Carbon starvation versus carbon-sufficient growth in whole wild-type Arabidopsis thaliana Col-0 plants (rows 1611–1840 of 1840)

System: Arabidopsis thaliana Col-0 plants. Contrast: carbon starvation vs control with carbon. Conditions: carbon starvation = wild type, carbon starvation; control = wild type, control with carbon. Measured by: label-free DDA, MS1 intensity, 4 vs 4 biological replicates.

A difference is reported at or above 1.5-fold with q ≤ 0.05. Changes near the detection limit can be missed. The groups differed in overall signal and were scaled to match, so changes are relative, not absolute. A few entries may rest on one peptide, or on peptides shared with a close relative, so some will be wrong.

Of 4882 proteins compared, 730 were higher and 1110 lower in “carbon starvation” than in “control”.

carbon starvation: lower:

| gene | accession | name | factor |
| --- | --- | --- | --- |
| LIL3.2 | Q6NKS4 | Light-harvesting complex-like protein 3 isotype 2, chloroplastic | 1.7x |
| RH47 | Q8W4E1 | DEAD-box ATP-dependent RNA helicase 47, mitochondrial | 1.7x |
| TEB | O22940 | Protein TEEBE | 1.7x |
| G6PD2 | Q9FY99 | Glucose-6-phosphate 1-dehydrogenase 2, chloroplastic | 1.7x |
| OCP3 | Q8H0V5 | Protein OVEREXPRESSOR OF CATIONIC PEROXIDASE 3 | 1.7x |
| At1g33780 | AT1G33780 | Electron transporter, putative (DUF179) | 1.7x |
| At5g52970 | Q9LVV5 | Thylakoid lumenal 15.0 kDa protein 2, chloroplastic | 1.7x |
| KCR1 | Q8L9C4 | Very-long-chain 3-oxoacyl-CoA reductase 1 | 1.7x |
| At5g18940 | AT5G18940 | At5g18940 | 1.7x |
| CYP57 | Q6Q152 | Peptidyl-prolyl cis-trans isomerase CYP57 | 1.7x |
| RABD1 | Q9ZRE2 | Ras-related protein RABD1 | 1.7x |
| At1g16270 | AT1G16270 | B4 Raf-like protein kinase | 1.7x |
| At1g69510 | AT1G69510 | cAMP-regulated phosphoprotein 19-related protein | 1.7x |
| HSP70-16 | Q9SAB1 | Heat shock 70 kDa protein 16 | 1.7x |
| IBI1 | Q9M084 | Aspartate--tRNA ligase 2, cytoplasmic | 1.7x |
| JAL22 | O80950 | Jacalin-related lectin 22 | 1.7x |
| TRS130 | F4K0C4 | Trafficking protein particle complex II-specific subunit 130 homolog | 1.7x |
| At3g19000 | AT3G19000 | 2-oxoglutarate (2OG) and Fe(II)-dependent oxygenase superfamily protein | 1.7x |
| At3g25290 | Q9LSE7 | Cytochrome b561 and DOMON domain-containing protein At3g25290 | 1.7x |
| At3g62310 | Q9LZQ9 | Probable pre-mRNA-splicing factor ATP-dependent RNA helicase DEAH2 | 1.7x |
| ELF5A-1 | Q9XI91 | Eukaryotic translation initiation factor 5A-1 | 1.7x |
| At5g49900 | AT5G49900 | Non-lysosomal glucosylceramidase | 1.7x |
| At5g26880 | AT5G26880 | AGAMOUS-like 26 | 1.7x |
| RNP1 | Q8W034 | Heterogeneous nuclear ribonucleoprotein 1 | 1.7x |
| At2g34560 | AT2G34560 | conserved in ciliated species and in the land plants 1 | 1.7x |
| At1g60000 | AT1G60000 | AT1G60000 protein | 1.7x |
| FTSHI4 | F4KF14 | Probable inactive ATP-dependent zinc metalloprotease FTSHI 4, chloroplastic | 1.7x |
| PNG1 | Q9FGY9 | Peptide-N(4)-(N-acetyl-beta-glucosaminyl)asparagine amidase | 1.7x |
| FKBP15-2 | Q38936 | Peptidyl-prolyl cis-trans isomerase FKBP15-2 | 1.7x |
| ADF1 | Q39250 | Actin-depolymerizing factor 1 | 1.7x |
| METK3 | Q9SJL8 | S-adenosylmethionine synthase 3 | 1.7x |
| AT5G42150.1 | AT5G42150.1 |  | 1.7x |
| PAO5 | Q9SU79 | Probable polyamine oxidase 5 | 1.7x |
| RDL5 | Q9SUS9 | Probable cysteine protease RDL5 | 1.7x |
| PSAK | Q9SUI5 | Photosystem I reaction center subunit psaK, chloroplastic | 1.7x |
| At2g36145 | AT2G36145 | Expressed protein | 1.7x |
| TOM5 | Q9SD80 | Mitochondrial import receptor subunit TOM5 homolog | 1.7x |
| SOT11 | Q8RV79 | Cytosolic sulfotransferase 11 | 1.7x |
| CID6 | Q6NQH9 | Polyadenylate-binding protein-interacting protein 6 | 1.7x |
| RRP41L | A2RVK7 | Exosome complex component RRP41-like | 1.7x |
| DHS2 | Q00218 | Phospho-2-dehydro-3-deoxyheptonate aldolase 2, chloroplastic | 1.7x |
| ISE2 | B9DFG3 | DExH-box ATP-dependent RNA helicase DExH15 chloroplastic | 1.7x |
| DEK3 | Q9SUA1 | DEK domain-containing chromatin-associated protein 3 | 1.7x |
| APY2 | Q9SPM5 | Apyrase 2 | 1.7x |
| TFCE | Q8GRL7 | Tubulin-folding cofactor E | 1.7x |
| TIC20-II | O82251 | Protein TIC 20-II, chloroplastic | 1.7x |
| At2g47710 | AT2G47710 | Adenine nucleotide alpha hydrolases-like superfamily protein | 1.7x |
| NFYB2 | Q9FGJ3 | Nuclear transcription factor Y subunit B-2 | 1.7x |
| ACER | Q94IB9 | Alkaline ceramidase | 1.7x |
| At3g22850 | AT3G22850 | (thale cress) hypothetical protein | 1.7x |
| At3g52470 | AT3G52470 | (thale cress) hypothetical protein | 1.7x |
| LTD | Q8VY88 | Protein LHCP TRANSLOCATION DEFECT | 1.7x |
| At5g42570 | AT5G42570 | Endoplasmic reticulum transmembrane protein | 1.7x |
| At1g12800 | AT1G12800 | S1 domain-containing RBP | 1.7x |
| At1g60730 | Q9ASZ9 | Probable aldo-keto reductase 5 | 1.7x |
| OVA3 | Q9FEA2 | Glutamate--tRNA ligase, chloroplastic/mitochondrial | 1.7x |
| LHCA4 | P27521 | Chlorophyll a-b binding protein 4, chloroplastic | 1.7x |
| TRM112A | Q8LFJ5 | Multifunctional methyltransferase subunit TRM112 homolog A | 1.7x |
| CAO | O22265 | Signal recognition particle 43 kDa protein, chloroplastic | 1.7x |
| At5g61970 | AT5G61970 | Signal recognition particle subunit SRP68 | 1.7x |
| LTP10 | Q9LZV9 | Non-specific lipid-transfer protein 10 | 1.7x |
| EIF4A1 | P41376 | Eukaryotic initiation factor 4A-1 | 1.7x |
| At4g18870 | AT4G18870 | E2F/DP family winged-helix DNA-binding domain-containing protein | 1.7x |
| CP29B | Q9ZUU4 | RNA-binding protein CP29B, chloroplastic | 1.7x |
| At4g16180 | AT4G16180 | Uncharacterized protein | 1.7x |
| At5g64400 | AT5G64400 | (thale cress) hypothetical protein | 1.7x |
| PAB8 | Q9FXA2 | Polyadenylate-binding protein 8 | 1.7x |
| TIG | Q8S9L5 | Trigger factor-like protein TIG, Chloroplastic | 1.7x |
| At2g34050 | AT2G34050 | ATP synthase mitochondrial F1 complex assembly factor 1 | 1.7x |
| EIF4E1 | O23252 | Eukaryotic translation initiation factor 4E-1 | 1.7x |
| ndhJ | P56754 | NAD(P)H-quinone oxidoreductase subunit J, chloroplastic | 1.7x |
| CUL4 | Q8LGH4 | Cullin-4 | 1.7x |
| RGLG2 | Q9LY87 | E3 ubiquitin-protein ligase RGLG2 | 1.7x |
| ASK4 | Q9LNT9 | SKP1-like protein 4 | 1.7x |
| PME3 | O49006 | Pectinesterase/pectinesterase inhibitor 3 | 1.7x |
| At3g62010 | AT3G62010 | Metal ion-binding protein | 1.7x |
| P67 | Q8GWE0 | Pentatricopeptide repeat-containing protein At4g16390, chloroplastic | 1.7x |
| RER1B | O48671 | Protein RER1B | 1.7x |
| KAT5 | Q570C8 | 3-ketoacyl-CoA thiolase 5, peroxisomal | 1.7x |
| CS26 | O22682 | S-sulfo-L-cysteine synthase (O-acetyl-L-serine-dependent), chloroplastic | 1.7x |
| At1g18070 | AT1G18070 | T10F20.8 protein | 1.7x |
| RTNLB3 | Q9SH59 | Reticulon-like protein B3 | 1.7x |
| SYP32 | Q9LK09 | Syntaxin-32 | 1.7x |
| PP2AB2 | Q39247 | Serine/threonine protein phosphatase 2A 55 kDa regulatory subunit B beta isoform | 1.7x |
| At1g09870 | AT1G09870 | Multiple inositol polyphosphate phosphatase 1 | 1.7x |
| MIRO1 | Q8RXF8 | Mitochondrial Rho GTPase 1 | 1.6x |
| At4g31340 | AT4G31340 | Uncharacterized protein At4g31340 | 1.6x |
| SRP9 | Q9SMU7 | Signal recognition particle 9 kDa protein | 1.6x |
| TSN2 | Q9FLT0 | Ribonuclease TUDOR 2 | 1.6x |
| SECA1 | Q9SYI0 | Protein translocase subunit SECA1, chloroplastic | 1.6x |
| AAP19-1 | Q8LEZ8 | AP-1 complex subunit sigma-1 | 1.6x |
| INVB | Q9SW48 | Probable alkaline/neutral invertase B | 1.6x |
| At2g34160 | O22969 | Uncharacterized protein At2g34160 | 1.6x |
| AT5G14030.1 | AT5G14030.1 |  | 1.6x |
| TPT | Q9ZSR7 | Triose phosphate/phosphate translocator TPT, chloroplastic | 1.6x |
| At3g13940 | AT3G13940 | DNA binding / DNA-directed RNA polymerase | 1.6x |
| STT3A | Q93ZY3 | Dolichyl-diphosphooligosaccharide--protein glycosyltransferase subunit STT3A | 1.6x |
| At2g45060 | AT2G45060 | Alanine-tRNA ligase | 1.6x |
| At1g08370 | Q9SJF3 | mRNA-decapping enzyme-like protein | 1.6x |
| TIF3K1 | Q9SZA3 | Eukaryotic translation initiation factor 3 subunit K | 1.6x |
| At4g15930 | AT4G15930 | Dynein light chain | 1.6x |
| RABA4A | Q9FJN8 | Ras-related protein RABA4a | 1.6x |
| NAA15 | Q8VZM1 | N-terminal acetyltransferase A complex auxiliary subunit NAA15 | 1.6x |
| FIB1 | Q9FEF8 | rRNA 2'-O-methyltransferase fibrillarin 1 | 1.6x |
| CCOAOMT1 | O49499 | Caffeoyl-CoA O-methyltransferase 1 | 1.6x |
| At5g05960 | AT5G05960 | AT5G05960 protein | 1.6x |
| DRP2A | Q9SE83 | Dynamin-2A | 1.6x |
| MOB1B | Q8GYX0 | MOB kinase activator-like 1B | 1.6x |
| DRP1A | P42697 | Phragmoplastin DRP1A | 1.6x |
| At1g42480 | AT1G42480 | TLR4 regulator/MIR-interacting MSAP protein | 1.6x |
| THIC | O82392 | Phosphomethylpyrimidine synthase, chloroplastic | 1.6x |
| ADF10 | Q9LQ81 | Actin-depolymerizing factor 10 | 1.6x |
| PTEN2A | Q9LT75 | Phosphatidylinositol 3,4,5-trisphosphate 3-phosphatase and protein-tyrosine-phosphatase PTEN2A | 1.6x |
| KPHMT1 | O82357 | 3-methyl-2-oxobutanoate hydroxymethyltransferase 1, mitochondrial | 1.6x |
| TIF4A-2 | P41377 | Eukaryotic initiation factor 4A-2 | 1.6x |
| RRP44A | Q9SHL7 | Exosome complex exonuclease RRP44 homolog A | 1.6x |
| AT5G25757.1 | AT5G25757.1 |  | 1.6x |
| TIC22 | Q9SZB2 | Protein TIC 22, chloroplastic | 1.6x |
| CID4 | Q94AM9 | Polyadenylate-binding protein-interacting protein 4 | 1.6x |
| BUB3.1 | Q9LJN8 | Mitotic checkpoint protein BUB3.1 | 1.6x |
| At4g38890 | Q9T0J6 | tRNA-dihydrouridine(47) synthase [NAD(P)(+)]-like | 1.6x |
| TOC75-3 | Q9STE8 | Protein TOC75-3, chloroplastic | 1.6x |
| At1g68680 | AT1G68680 | At1g68680 | 1.6x |
| BRR2A | Q9SYP1 | DExH-box ATP-dependent RNA helicase DExH12 | 1.6x |
| At5g64460 | Q9FGF0 | Phosphoglycerate mutase-like protein 1 | 1.6x |
| At1g09920 | AT1G09920 | TRAF-type domain-containing protein | 1.6x |
| BOU | Q93XM7 | Mitochondrial carnitine/acylcarnitine carrier-like protein | 1.6x |
| At4g38370 | AT4G38370 | Phosphoglycerate mutase family protein | 1.6x |
| UGD4 | Q9FM01 | UDP-glucose 6-dehydrogenase 4 | 1.6x |
| BIO2 | P54967 | Biotin synthase, mitochondrial | 1.6x |
| At2g34040 | AT2G34040 | Apoptosis inhibitory protein 5 (API5) | 1.6x |
| FTSZ2-2 | Q9LXJ0 | Cell division protein FtsZ homolog 2-2, chloroplastic | 1.6x |
| At3g33530 | AT3G33530 | Transducin family protein / WD-40 repeat family protein | 1.6x |
| FKBP15-1 | Q38935 | Peptidyl-prolyl cis-trans isomerase FKBP15-1 | 1.6x |
| VSR1 | P93026 | Vacuolar-sorting receptor 1 | 1.6x |
| SDR1 | Q9M2E2 | (+)-neomenthol dehydrogenase | 1.6x |
| MSBP2 | Q9M2Z4 | Membrane steroid-binding protein 2 | 1.6x |
| PTAC10 | F4JF21 | Protein PLASTID TRANSCRIPTIONALLY ACTIVE 10 | 1.6x |
| RHM1 | Q9SYM5 | Trifunctional UDP-glucose 4,6-dehydratase/UDP-4-keto-6-deoxy-D-glucose 3,5-epimerase/UDP-4-keto-L-rhamnose-reductase RHM1 | 1.6x |
| AT2G03140.12 | AT2G03140.12 |  | 1.6x |
| FDC2 | Q9C7Y4 | Ferredoxin C 2, chloroplastic | 1.6x |
| CKL5 | Q9ZUP4 | Casein kinase 1-like protein 5 | 1.6x |
| CAC3 | Q9LD43 | Acetyl-coenzyme A carboxylase carboxyl transferase subunit alpha, chloroplastic | 1.6x |
| AT3G06670.2 | AT3G06670.2 | PLATINUM SENSITIVE 2 LIKE, Suppressor of MEK 1 | 1.6x |
| SRK2B | Q9C958 | Serine/threonine-protein kinase SRK2B | 1.6x |
| UBC9 | P35132 | SUMO-conjugating enzyme UBC9 | 1.6x |
| ABH1 | Q9SIU2 | Nuclear cap-binding protein subunit 1 | 1.6x |
| CYP71B2 | O65788 | Cytochrome P450 71B2 | 1.6x |
| ANN4 | Q9ZVJ6 | Annexin D4 | 1.6x |
| NIFU2 | Q93W20 | NifU-like protein 2, chloroplastic | 1.6x |
| VPS54 | F4JT76 | Vacuolar protein sorting-associated protein 54, chloroplastic | 1.6x |
| PDX11 | O80448 | Pyridoxal 5'-phosphate synthase subunit PDX1.1 | 1.6x |
| At5g55140 | AT5G55140 | Large ribosomal subunit protein uL30m | 1.6x |
| At3g12180 | Q9C7D7 | Protein cornichon homolog 1 | 1.6x |
| PME44 | Q9SMY7 | Probable pectinesterase/pectinesterase inhibitor 44 | 1.6x |
| VDAC4 | Q9FKM2 | Mitochondrial outer membrane protein porin 4 | 1.6x |
| PDF1B | Q9FUZ2 | Peptide deformylase 1B, chloroplastic/mitochondrial | 1.6x |
| RBP45C | Q93W34 | Polyadenylate-binding protein RBP45C | 1.6x |
| At4g27585 | AT4G27585 | stomatin-like protein 1 | 1.6x |
| DGR2 | Q94F20 | Protein DUF642 L-GALACTONO-1,4-LACTONE-RESPONSIVE GENE 2 | 1.6x |
| LIP1 | Q9ZWT1 | Lipoyl synthase, mitochondrial | 1.6x |
| At1g70820 | AT1G70820 | phosphoglucomutase (alpha-D-glucose-1,6-bisphosphate-dependent) | 1.6x |
| At2g29300 | Q42182 | Tropinone reductase homolog At2g29300 | 1.6x |
| AT1G17210.1 | AT1G17210.1 | IAP-like protein 1, ARABIDOPSIS IAP-LIKE PROTEIN | 1.6x |
| LARP1A | Q940X9 | La-related protein 1A | 1.6x |
| BIG2 | Q9LZX8 | Brefeldin A-inhibited guanine nucleotide-exchange protein 2 | 1.6x |
| PIP5K9 | Q8L850 | Phosphatidylinositol 4-phosphate 5-kinase 9 | 1.6x |
| RIBA1 | P47924 | Bifunctional riboflavin biosynthesis protein RIBA 1, chloroplastic | 1.6x |
| OEP24B | Q8H0Y1 | Outer envelope pore protein 24B, chloroplastic | 1.6x |
| TIM9 | Q9XGX9 | Mitochondrial import inner membrane translocase subunit TIM9 | 1.6x |
| CTL1 | Q9MA41 | Chitinase-like protein 1 | 1.6x |
| VHA-F | Q9ZQX4 | V-type proton ATPase subunit F | 1.6x |
| UPL6 | Q8RWB8 | E3 ubiquitin-protein ligase UPL6 | 1.6x |
| ADF4 | Q9ZSK3 | Actin-depolymerizing factor 4 | 1.5x |
| At1g48460 | AT1G48460 | Uncharacterized protein | 1.5x |
| RHM3 | Q9LH76 | Trifunctional UDP-glucose 4,6-dehydratase/UDP-4-keto-6-deoxy-D-glucose 3,5-epimerase/UDP-4-keto-L-rhamnose-reductase RHM3 | 1.5x |
| HSBP | Q8GW48 | Heat shock factor-binding protein | 1.5x |
| At1g09150 | AT1G09150 | (thale cress) hypothetical protein | 1.5x |
| XTH7 | Q8LER3 | Probable xyloglucan endotransglucosylase/hydrolase protein 7 | 1.5x |
| OST48 | Q944K2 | Dolichyl-diphosphooligosaccharide--protein glycosyltransferase 48 kDa subunit | 1.5x |
| CGR2 | Q9M2Y6 | Probable pectin methylesterase CGR2 | 1.5x |
| SNX1 | Q9FG38 | Sorting nexin 1 | 1.5x |
| SNF4 | Q944A6 | Sucrose nonfermenting 4-like protein | 1.5x |
| PUB1 | Q9LF41 | Probable ubiquitin conjugation factor E4 | 1.5x |
| VTE3 | Q9LY74 | 2-methyl-6-phytyl-1,4-hydroquinone methyltransferase, chloroplastic | 1.5x |
| CPK11 | Q39016 | Calcium-dependent protein kinase 11 | 1.5x |
| TPR1 | Q0WV90 | Topless-related protein 1 | 1.5x |
| PPT1 | Q8RXN3 | Phosphoenolpyruvate/phosphate translocator 1, chloroplastic | 1.5x |
| RH6 | Q94BV4 | DEAD-box ATP-dependent RNA helicase 6 | 1.5x |
| GWD1 | Q9SAC6 | Alpha-glucan water dikinase 1, chloroplastic | 1.5x |
| CCR1 | Q9S9N9 | Cinnamoyl-CoA reductase 1 | 1.5x |
| SOT18 | Q9C9C9 | Cytosolic sulfotransferase 18 | 1.5x |
| accD | P56765 | Acetyl-coenzyme A carboxylase carboxyl transferase subunit beta, chloroplastic | 1.5x |
| At2g21160 | P45434 | Translocon-associated protein subunit alpha | 1.5x |
| TSB2 | P25269 | Tryptophan synthase beta chain 2, chloroplastic | 1.5x |
| At3g23620 | Q9LUG5 | Ribosome production factor 2 homolog | 1.5x |
| PUX11 | Q9ZW74 | Plant UBX domain-containing protein 11 | 1.5x |
| TAP46 | Q8LDQ4 | PP2A regulatory subunit TAP46 | 1.5x |
| TIC110 | Q8LPR9 | Protein TIC110, chloroplastic | 1.5x |
| MSR1 | Q9LU40 | Protein MANNAN SYNTHESIS-RELATED 1 | 1.5x |
| At5g45590 | AT5G45590 | (thale cress) hypothetical protein | 1.5x |
| VPS53 | Q0WQF4 | Vacuolar protein sorting-associated protein 53 A | 1.5x |
| TIF3D1 | P56820 | Eukaryotic translation initiation factor 3 subunit D | 1.5x |
| At2g46140 | O82355 | Desiccation-related protein At2g46140 | 1.5x |
| BCAT3 | Q9M401 | Branched-chain-amino-acid aminotransferase 3, chloroplastic | 1.5x |
| At5g16590 | Q9FMD7 | Probable inactive receptor kinase At5g16590 | 1.5x |
| At4g23680 | AT4G23680 | Bet v I/Major latex protein domain-containing protein | 1.5x |
| MSRB9 | Q84JT6 | Peptide methionine sulfoxide reductase B9 | 1.5x |
| UGD3 | Q9LF33 | UDP-glucose 6-dehydrogenase 3 | 1.5x |
| AT3G52660.2 | AT3G52660.2 |  | 1.5x |
| UBC27 | Q9FI61 | Ubiquitin-conjugating enzyme E2 27 | 1.5x |
| At5g09890 | AT5G09890 | nuclear Dbf2-related 8 | 1.5x |
| At3g20820 | AT3G20820 | Leucine-rich repeat-containing N-terminal plant-type domain-containing protein | 1.5x |
| LPCAT2 | Q9CAN8 | Lysophospholipid acyltransferase 2 | 1.5x |
| E1-BETA-2 | O64688 | Pyruvate dehydrogenase E1 component subunit beta-3, chloroplastic | 1.5x |
| At2g19870 | AT2G19870 | rRNA methyltransferase 1, mitochondrial | 1.5x |
| ASHR2 | Q9ZUM9 | Histone-lysine N-methyltransferase ASHR2 | 1.5x |
| RTNLB1 | Q9SUR3 | Reticulon-like protein B1 | 1.5x |
| AHP3 | Q9SAZ5 | Histidine-containing phosphotransfer protein 3 | 1.5x |
| CSP41B | Q9SA52 | Chloroplast stem-loop binding protein of 41 kDa b, chloroplastic | 1.5x |
| ALKBH10B | Q9ZT92 | RNA demethylase ALKBH10B | 1.5x |
| AGAL2 | Q8RX86 | Alpha-galactosidase 2 | 1.5x |
| CNX1 | P29402 | Calnexin homolog 1 | 1.5x |
| HDT2 | Q56WH4 | Histone deacetylase HDT2 | 1.5x |
| DSC1 | Q9SZ66 | Disease resistance-like protein DSC1 | 1.5x |
| APK1 | Q43295 | Adenylyl-sulfate kinase 1, chloroplastic | 1.5x |
| At5g27990 | AT5G27990 | Pre-rRNA-processing protein TSR2 | 1.5x |
| PPD6 | Q9LXX5 | PsbP domain-containing protein 6, chloroplastic | 1.5x |
| PAB2 | P42731 | Polyadenylate-binding protein 2 | 1.5x |
| VPS32.2 | Q9SZE4 | Vacuolar protein sorting-associated protein 32 homolog 2 | 1.5x |